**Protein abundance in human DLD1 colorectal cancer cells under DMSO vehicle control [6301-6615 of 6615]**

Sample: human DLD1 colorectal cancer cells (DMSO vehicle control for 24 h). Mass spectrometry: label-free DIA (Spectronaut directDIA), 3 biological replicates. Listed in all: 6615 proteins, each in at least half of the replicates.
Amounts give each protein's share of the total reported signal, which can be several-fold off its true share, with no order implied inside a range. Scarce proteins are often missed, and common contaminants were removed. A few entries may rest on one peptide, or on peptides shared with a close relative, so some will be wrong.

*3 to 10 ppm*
DMAC2 – Distal membrane-arm assembly complex protein 2 [Q9NW81]
STAP2 – Signal-transducing adaptor protein 2 [Q9UGK3]
STARD13 – StAR-related lipid transfer protein 13 [Q9Y3M8]
VNN1 – Pantetheinase [O95497]

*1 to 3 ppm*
ABCC10 – ATP-binding cassette sub-family C member 10 [Q5T3U5]
ABHD14A – Protein ABHD14A [Q9BUJ0]
ACP3 – Prostatic acid phosphatase [P15309]
ACTN4 – Alpha-actinin-4 [K7EJH8]
ACVR2A – Activin receptor type-2A [P27037]
ADCY3 – Adenylate cyclase type 3 [O60266]
AGA – N(4)-(beta-N-acetylglucosaminyl)-L-asparaginase [P20933]
AKAP10 – A-kinase anchor protein 10, mitochondrial [O43572]
ALPP/ALPG – Alkaline phosphatase, placental type [P05187]
AMBRA1 – Activating molecule in BECN1-regulated autophagy protein 1 [Q9C0C7]
ANAPC11 – Anaphase-promoting complex subunit 11 [Q9NYG5]
AP4E1 – AP-4 complex subunit epsilon-1 [Q9UPM8]
AP4S1 – AP-4 complex subunit sigma-1 [Q9Y587]
AP5Z1 – AP-5 complex subunit zeta-1 [O43299]
ARAP2 – Arf-GAP with Rho-GAP domain, ANK repeat and PH domain-containing protein 2 [Q8WZ64]
ARHGAP11A – Rho GTPase-activating protein 11A [Q6P4F7]
ARMC7 – Armadillo repeat-containing protein 7 [Q9H6L4]
ARMH3 – Armadillo-like helical domain-containing protein 3 [Q5T2E6]
ATF2 – Cyclic AMP-dependent transcription factor ATF-2 [P15336]
ATG4A – Cysteine protease ATG4A [Q8WYN0]
ATP8B1 – Phospholipid-transporting ATPase IC [O43520]
B3GALT6 – Beta-1,3-galactosyltransferase 6 [Q96L58]
B4GALT4 – Beta-1,4-galactosyltransferase 4 [O60513]
B4GALT7 – Beta-1,4-galactosyltransferase 7 [Q9UBV7]
BAZ2B – Bromodomain adjacent to zinc finger domain protein 2B [Q9UIF8]
BDP1 – Transcription factor TFIIIB component B'' homolog [A6H8Y1]
BEND3 – BEN domain-containing protein 3 [Q5T5X7]
BLTP3B – Bridge-like lipid transfer protein family member 3B [A0JNW5]
BMP4 – Bone morphogenetic protein 4 [P12644]
BRF1 – Transcription factor IIIB 90 kDa subunit [Q92994]
BRWD1 – Bromodomain and WD repeat-containing protein 1 [Q9NSI6]
BSCL2 – Seipin [Q96G97]
BTBD9 – BTB/POZ domain-containing protein 9 [Q96Q07]
C11orf52 – Uncharacterized protein C11orf52 [Q96A22]
C18orf32 – UPF0729 protein C18orf32 [Q8TCD1]
C6orf89 – Bombesin receptor-activated protein C6orf89 [Q6UWU4]
CAPN15 – Calpain-15 [O75808]
CCDC85C – Coiled-coil domain-containing protein 85C [A6NKD9]
CCNT2 – Cyclin-T2 [O60583]
CD99L2 – CD99 antigen-like protein 2 [Q8TCZ2]
CDC42SE2 – CDC42 small effector protein 2 [Q9NRR3]
CDC7 – Cell division cycle 7-related protein kinase [O00311]
CDKN1B – Cyclin-dependent kinase inhibitor 1B [P46527]
CDT1 – DNA replication factor Cdt1 [Q9H211]
CDYL – Chromodomain Y-like protein [Q9Y232]
CENPW – Centromere protein W [Q5EE01]
CEP85 – Centrosomal protein of 85 kDa [Q6P2H3]
CHCHD4 – Mitochondrial intermembrane space import and assembly protein 40 [Q8N4Q1]
CLIP2 – CAP-Gly domain-containing linker protein 2 [Q9UDT6]
CNEP1R1 – Nuclear envelope phosphatase-regulatory subunit 1 [Q8N9A8]
CNK3/IPCEF1 – CNK3/IPCEF1 fusion protein [G9CGD6]
COX18 – Cytochrome c oxidase assembly protein COX18, mitochondrial [Q8N8Q8]
CPD – Carboxypeptidase D [O75976]
CRIM1 – Cysteine-rich motor neuron 1 protein [Q9NZV1]
DCAF10 – DDB1- and CUL4-associated factor 10 [Q5QP82]
DCUN1D4 – DCN1-like protein 4 [Q92564]
DEGS1 – Sphingolipid delta(4)-desaturase DES1 [O15121]
DEPDC1B – DEP domain-containing protein 1B [Q8WUY9]
DEPTOR – DEP domain-containing mTOR-interacting protein [Q8TB45]
DGKE – Diacylglycerol kinase epsilon [P52429]
DIP2A – Disco-interacting protein 2 homolog A [Q14689]
DNA2 – DNA replication ATP-dependent helicase/nuclease DNA2 [P51530]
DONSON – Protein downstream neighbor of Son [Q9NYP3]
DPP8 – Dipeptidyl peptidase 8 [Q6V1X1]
DPY30 – Protein dpy-30 homolog [Q9C005]
DTL – Denticleless protein homolog [Q9NZJ0]
DVL3 – Segment polarity protein dishevelled homolog DVL-3 [Q92997]
E2F4 – Transcription factor E2F4 [Q16254]
EIF4EBP1 – Eukaryotic translation initiation factor 4E-binding protein 1 [Q13541]
ENC1 – Ectoderm-neural cortex protein 1 [O14682]
EPM2A – Laforin [O95278]
ERICH1 – Glutamate-rich protein 1 [Q86X53]
ERN1 – Serine/threonine-protein kinase/endoribonuclease IRE1 [O75460]
EXO1 – Exonuclease 1 [Q9UQ84]
FANCA – Fanconi anemia group A protein [O15360]
FANCG – Fanconi anemia group G protein [O15287]
FASTK – Fas-activated serine/threonine kinase [Q14296]
FBXL8 – F-box/LRR-repeat protein 8 [Q96CD0]
FBXO5 – F-box only protein 5 [Q9UKT4]
FBXW11 – F-box/WD repeat-containing protein 11 [Q9UKB1]
FGGY – FGGY carbohydrate kinase domain-containing protein [Q96C11]
FIG4 – Polyphosphoinositide phosphatase [Q92562]
FLYWCH1 – FLYWCH-type zinc finger-containing protein 1 [Q4VC44]
GATAD1 – GATA zinc finger domain-containing protein 1 [Q8WUU5]
GMNN – Geminin [O75496]
GPR107 – Protein GPR107 [Q5VW38]
GRHL3 – Grainyhead-like protein 3 homolog [Q8TE85]
GRK3 – G protein-coupled receptor kinase 3 [P35626]
GZF1 – GDNF-inducible zinc finger protein 1 [Q9H116]
HASPIN – Serine/threonine-protein kinase haspin [Q8TF76]
HEMK2 – Methyltransferase HEMK2 [Q9Y5N5]
HENMT1 – Small RNA 2'-O-methyltransferase [Q5T8I9]
HMSD – Serpin-like protein HMSD [A8MTL9]
HOXB7 – Homeobox protein Hox-B7 [P09629]
IBTK – Inhibitor of Bruton tyrosine kinase [Q9P2D0]
ICAM2 – Intercellular adhesion molecule 2 [P13598]
ICMT – Protein-S-isoprenylcysteine O-methyltransferase [O60725]
ID1 – DNA-binding protein inhibitor ID-1 [P41134]
IFT46 – Intraflagellar transport protein 46 homolog [Q9NQC8]
ISG20 – Interferon-stimulated gene 20 kDa protein [Q96AZ6]
ITM2B – Integral membrane protein 2B [Q9Y287]
KATNB1 – Katanin p80 WD40 repeat-containing subunit B1 [Q9BVA0]
KHDC4 – KH homology domain-containing protein 4 [Q7Z7F0]
KIRREL1 – Kin of IRRE-like protein 1 [Q96J84]
KLHL20 – Kelch-like protein 20 [Q9Y2M5]
KLHL9/KLHL13 – Kelch-like protein 9 [Q9P2J3]
LCN2 – Neutrophil gelatinase-associated lipocalin [P80188]
LCOR – Ligand-dependent corepressor [Q96JN0]
LGALSL – Galectin-related protein [Q3ZCW2]
LRP5 – Low-density lipoprotein receptor-related protein 5 [O75197]
LTBP1 – Latent-transforming growth factor beta-binding protein 1 [Q14766]
MAP3K1 – Mitogen-activated protein kinase kinase kinase 1 [Q13233]
MAP4K2 – Mitogen-activated protein kinase kinase kinase kinase 2 [Q12851]
MAPKAP1 – Target of rapamycin complex 2 subunit MAPKAP1 [Q9BPZ7]
MBTPS2 – Membrane-bound transcription factor site-2 protease [O43462]
MCF2L – Guanine nucleotide exchange factor DBS [O15068]
MCM9 – DNA helicase MCM9 [Q9NXL9]
MED13 – Mediator of RNA polymerase II transcription subunit 13 [Q9UHV7]
MED31 – Mediator of RNA polymerase II transcription subunit 31 [Q9Y3C7]
MEF2C – Myocyte-specific enhancer factor 2C [A0A0D9SFD0]
MEGF8 – Multiple epidermal growth factor-like domains protein 8 [Q7Z7M0]
Mgu – Uroporphyrinogen-III synthase [P10746]
MLPH – Melanophilin [Q9BV36]
MMS22L – Protein MMS22-like [Q6ZRQ5]
MSL3 – Male-specific lethal 3 homolog [A0A3B3IRI6]
MT-ND4 – NADH-ubiquinone oxidoreductase chain 4 [P03905]
MTF2 – Metal-response element-binding transcription factor 2 [Q9Y483]
MUTYH – Adenine DNA glycosylase [Q9UIF7]
MYO15B – Unconventional myosin-XVB [Q96JP2]
MYO9A – Unconventional myosin-IXa [B2RTY4]
NDUFB8 – NADH dehydrogenase [ubiquinone] 1 beta subcomplex subunit 8, mitochondrial [O95169]
NEU3 – Sialidase-3 [Q9UQ49]
NOMO1 – BOS complex subunit NOMO1 [Q15155]
NPAT – Protein NPAT [Q14207]
NR2C2 – Nuclear receptor subfamily 2 group C member 2 [P49116]
NRGN – Neurogranin [Q92686]
OFCC1 – Orofacial cleft 1 candidate gene 1 protein [Q8IZS5]
ORAI1 – Calcium release-activated calcium channel protein 1 [Q96D31]
PACS2 – Phosphofurin acidic cluster sorting protein 2 [Q86VP3]
PARP2 – Poly [ADP-ribose] polymerase 2 [Q9UGN5]
PCNX3 – Pecanex-like protein 3 [Q9H6A9]
PDE8A – High affinity cAMP-specific and IBMX-insensitive 3',5'-cyclic phosphodiesterase 8A [O60658]
PDSS1 – All trans-polyprenyl-diphosphate synthase PDSS1 [Q5T2R2]
PEMT – Phosphatidylethanolamine N-methyltransferase [Q9UBM1]
PEX7 – Peroxisomal targeting signal 2 receptor [O00628]
PHF14 – PHD finger protein 14 [O94880]
PIAS4 – E3 SUMO-protein ligase PIAS4 [Q8N2W9]
PKN3 – Serine/threonine-protein kinase N3 [Q6P5Z2]
PLA2G15 – Lysosomal phospholipase A and acyltransferase [Q8NCC3]
PLA2G4B/JMJD7 – Cytosolic phospholipase A2 beta [P0C869]
PLAUR – Urokinase plasminogen activator surface receptor [Q03405]
PPFIA2/PPFIA4 – Liprin-alpha-2 [O75334]
PPP1R14D – Protein phosphatase 1 regulatory subunit 14D [Q9NXH3]
PRR3 – Proline-rich protein 3 [P79522]
PRR36 – Proline-rich protein 36 [Q9H6K5]
RAB11FIP4 – Rab11 family-interacting protein 4 [Q86YS3]
RAI1 – Retinoic acid-induced protein 1 [Q7Z5J4]
RBPMS – RNA-binding protein with multiple splicing [Q93062]
RCHY1 – RING finger and CHY zinc finger domain-containing protein 1 [Q96PM5]
RFWD3 – E3 ubiquitin-protein ligase RFWD3 [Q6PCD5]
RIC1 – Guanine nucleotide exchange factor subunit RIC1 [Q4ADV7]
RIPOR1 – Rho family-interacting cell polarization regulator 1 [Q6ZS17]
RMND5B – E3 ubiquitin-protein transferase RMND5B [Q96G75]
RNFT1 – E3 ubiquitin-protein ligase RNFT1 [Q5M7Z0]
SAC3D1 – SAC3 domain-containing protein 1 [A6NKF1]
SAMD8 – Sphingomyelin synthase-related protein 1 [Q96LT4]
SAMD9 – Sterile alpha motif domain-containing protein 9 [Q5K651]
SEC14L1 – SEC14-like protein 1 [Q92503]
SELENON – Selenoprotein N [Q9NZV5]
SELENOS – Selenoprotein S [Q9BQE4]
SERAC1 – Protein SERAC1 [Q96JX3]
SFMBT1 – Scm-like with four MBT domains protein 1 [Q9UHJ3]
SFXN5 – Sideroflexin-5 [Q8TD22]
SHARPIN – Sharpin [Q9H0F6]
SIMC1 – SUMO-interacting motif-containing protein 1 [Q8NDZ2]
SLC20A2 – Sodium-dependent phosphate transporter 2 [Q08357]
SLC30A5 – Proton-coupled zinc antiporter SLC30A5 [Q8TAD4]
SLC66A2 – Solute carrier family 66 member 2 [Q8N2U9]
SLCO4A1 – Solute carrier organic anion transporter family member 4A1 [Q96BD0]
SMG7 – Nonsense-mediated mRNA decay factor SMG7 [Q92540]
SMTN – Smoothelin [P53814]
SNX16 – Sorting nexin-16 [P57768]
SNX21 – Sorting nexin-21 [Q969T3]
SNX33 – Sorting nexin-33 [Q8WV41]
SPHK2 – Sphingosine kinase 2 [Q9NRA0]
SREBF2 – Sterol regulatory element-binding protein 2 [Q12772]
SRSF8 – Serine/arginine-rich splicing factor 8 [Q9BRL6]
ST3GAL4 – CMP-N-acetylneuraminate-beta-galactosamide-alpha-2,3-sialyltransferase 4 [Q11206]
STAT5A – Signal transducer and activator of transcription 5A [P42229]
SUGP2 – SURP and G-patch domain-containing protein 2 [Q8IX01]
SUMO3 – Small ubiquitin-related modifier 3 [P55854]
SUPT3H – Transcription initiation protein SPT3 homolog [O75486]
SYCE1 – Synaptonemal complex central element protein 1 [Q8N0S2]
SYNJ1 – Synaptojanin-1 [O43426]
TAB2 – TGF-beta-activated kinase 1 and MAP3K7-binding protein 2 [Q9NYJ8]
TANC2 – Protein TANC2 [Q9HCD6]
TBC1D22A – TBC1 domain family member 22A [Q8WUA7]
TBC1D23 – TBC1 domain family member 23 [Q9NUY8]
TEP1 – Telomerase protein component 1 [Q99973]
TEX261 – Protein TEX261 [Q6UWH6]
TFDP2 – Transcription factor Dp-2 [Q14188]
TGDS – dTDP-D-glucose 4,6-dehydratase [O95455]
TGFA – Protransforming growth factor alpha [P01135]
TLE5 – TLE family member 5 [Q08117]
TMC5 – Transmembrane channel-like protein 5 [Q6UXY8]
TMCO6 – Transmembrane and coiled-coil domain-containing protein 6 [Q96DC7]
TMEM120A – Transmembrane protein 120A [Q9BXJ8]
TMEM127 – Transmembrane protein 127 [O75204]
TMEM147 – BOS complex subunit TMEM147 [Q9BVK8]
TPCN1 – Two pore channel protein 1 [Q9ULQ1]
TRAFD1 – TRAF-type zinc finger domain-containing protein 1 [O14545]
TRMT10A – tRNA methyltransferase 10 homolog A [Q8TBZ6]
TRMT44 – Probable tRNA (uracil-O(2)-)-methyltransferase [Q8IYL2]
TRPC4AP – Short transient receptor potential channel 4-associated protein [Q8TEL6]
TSPAN31 – Tetraspanin-31 [Q12999]
TTC12 – Tetratricopeptide repeat protein 12 [Q9H892]
TTC21B – Tetratricopeptide repeat protein 21B [Q7Z4L5]
TXNIP – Thioredoxin-interacting protein [Q9H3M7]
UNC93B1 – Protein unc-93 homolog B1 [Q9H1C4]
UNK – RING finger protein unkempt homolog [Q9C0B0]
USP27X – Ubiquitin carboxyl-terminal hydrolase 27 [A6NNY8]
USP30 – Ubiquitin carboxyl-terminal hydrolase 30 [Q70CQ3]
USP34 – Ubiquitin carboxyl-terminal hydrolase 34 [Q70CQ2]
USP46 – Ubiquitin carboxyl-terminal hydrolase 46 [P62068]
UVSSA – UV-stimulated scaffold protein A [Q2YD98]
VPS13B – Intermembrane lipid transfer protein VPS13B [Q7Z7G8]
WASF1 – Actin-binding protein WASF1 [Q92558]
WDFY3 – WD repeat and FYVE domain-containing protein 3 [Q8IZQ1]
WDR24 – GATOR2 complex protein WDR24 [Q96S15]
WDR47 – WD repeat-containing protein 47 [O94967]
WDR87 – WD repeat-containing protein 87 [Q6ZQQ6]
WSB2 – WD repeat and SOCS box-containing protein 2 [Q9NYS7]
WWC3 – Protein WWC3 [Q9ULE0]
ZBED6 – Zinc finger BED domain-containing protein 6 [P86452]
ZFC3H1 – Zinc finger C3H1 domain-containing protein [O60293]
ZFP3 – Zinc finger protein 3 homolog [Q96NJ6]
ZFP64 – Zinc finger protein 64 [Q9NTW7]
ZFYVE1 – Zinc finger FYVE domain-containing protein 1 [Q9HBF4]
ZFYVE27 – Protrudin [Q5T4F4]
ZNF316 – Zinc finger protein 316 [A6NFI3]
ZNF609 – Zinc finger protein 609 [O15014]
ZNF664 – Zinc finger protein 664 [Q8N3J9]
ZNF770 – Zinc finger protein 770 [Q6IQ21]
ZNF773 – Zinc finger protein 773 [Q6PK81]

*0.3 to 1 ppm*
ACER3 – Alkaline ceramidase 3 [Q9NUN7]
ADNP2 – Activity-dependent neuroprotector homeobox protein 2 [Q6IQ32]
AMY2A/AMY2B – Pancreatic alpha-amylase [P04746]
ANTXR2 – Anthrax toxin receptor 2 [P58335]
ATAD5 – ATPase family AAA domain-containing protein 5 [Q96QE3]
BBS7 – BBSome complex member BBS7 [Q8IWZ6]
C9orf72 – Guanine nucleotide exchange factor C9orf72 [Q96LT7]
CADPS – Calcium-dependent secretion activator 1 [Q9ULU8]
CERK – Ceramide kinase [Q8TCT0]
CRYM-AS1 – Putative uncharacterized protein CRYM-AS1 [A6NIL9]
DYM – Dymeclin [Q7RTS9]
ENDOV – Endonuclease V [Q8N8Q3]
ENPP1 – Ectonucleotide pyrophosphatase/phosphodiesterase family member 1 [P22413]
FGFBP3 – Fibroblast growth factor-binding protein 3 [Q8TAT2]
GALNT4 – Polypeptide N-acetylgalactosaminyltransferase 4 [Q8N4A0]
GLT8D1 – Glycosyltransferase 8 domain-containing protein 1 [Q68CQ7]
HECTD4 – Probable E3 ubiquitin-protein ligase HECTD4 [Q9Y4D8]
HMGXB4 – HMG domain-containing protein 4 [Q9UGU5]
IFRD1 – Interferon-related developmental regulator 1 [O00458]
JAK2 – Tyrosine-protein kinase JAK2 [O60674]
JOSD2 – Josephin-2 [Q8TAC2]
KANSL1 – KAT8 regulatory NSL complex subunit 1 [Q7Z3B3]
LRRC14 – Leucine-rich repeat-containing protein 14 [Q15048]
MAF1 – Repressor of RNA polymerase III transcription MAF1 homolog [Q9H063]
MED21 – Mediator of RNA polymerase II transcription subunit 21 [Q13503]
MGA – MAX gene-associated protein [Q8IWI9]
MROH6 – Maestro heat-like repeat-containing protein family member 6 [A6NGR9]
MT-CYB – Cytochrome b [P00156]
MT1X – Metallothionein-1X [P80297]
MTRF1L – Peptide chain release factor 1-like, mitochondrial [Q9UGC7]
NAA40 – N-alpha-acetyltransferase 40 [Q86UY6]
NCOA7 – Nuclear receptor coactivator 7 [Q8NI08]
OLFML3 – Olfactomedin-like protein 3 [Q9NRN5]
PEX19 – Peroxisomal biogenesis factor 19 [P40855]
POLE4 – DNA polymerase epsilon subunit 4 [Q9NR33]
POLR3H – DNA-directed RNA polymerase III subunit RPC8 [Q9Y535]
PPP3CC – Serine/threonine-protein phosphatase 2B catalytic subunit gamma isoform [P48454]
RAPGEFL1 – Rap guanine nucleotide exchange factor-like 1 [Q9UHV5]
RFXAP – Regulatory factor X-associated protein [O00287]
RMI1 – RecQ-mediated genome instability protein 1 [Q9H9A7]
RWDD3 – RWD domain-containing protein 3 [Q9Y3V2]
SLC39A6 – Zinc transporter ZIP6 [Q13433]
STK16 – Serine/threonine-protein kinase 16 [O75716]
STRIP2 – Striatin-interacting protein 2 [Q9ULQ0]
THAP12 – 52 kDa repressor of the inhibitor of the protein kinase [O43422]
TMEM87B – Transmembrane protein 87B [Q96K49]
TRAF3 – TNF receptor-associated factor 3 [Q13114]
TRAF3IP2 – E3 ubiquitin ligase TRAF3IP2 [O43734]
TRMT10B – tRNA methyltransferase 10 homolog B [Q6PF06]
USP12 – Ubiquitin carboxyl-terminal hydrolase 12 [O75317]
WDR83 – WD repeat domain-containing protein 83 [Q9BRX9]
ZBTB10 – Zinc finger and BTB domain-containing protein 10 [Q96DT7]
ZFY/ZFX – Zinc finger Y-chromosomal protein [P08048]
ZNF519 – Zinc finger protein 519 [Q8TB69]

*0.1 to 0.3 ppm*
CD300LB – CMRF35-like molecule 7 [A8K4G0]
CFAP410 – Cilia- and flagella-associated protein 410 [O43822]
CFTR – Cystic fibrosis transmembrane conductance regulator [P13569]
DOP1A – Protein DOP1A [Q5JWR5]
MAFG – Transcription factor MafG [O15525]
SERP1 – Stress-associated endoplasmic reticulum protein 1 [Q9Y6X1]
SLC26A2 – Sulfate transporter [P50443]
USP43 – Ubiquitin carboxyl-terminal hydrolase 43 [Q70EL4]

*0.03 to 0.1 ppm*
CLDN9/CLDN6 – Claudin-9 [O95484]

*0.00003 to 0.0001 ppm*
ALDH3B1 – Aldehyde dehydrogenase family 3 member B1 [P43353]
BCAS1 – Breast carcinoma-amplified sequence 1 [O75363]
NECTIN4 – Nectin-4 [Q96NY8]
TWSG1 – Twisted gastrulation protein homolog 1 [Q9GZX9]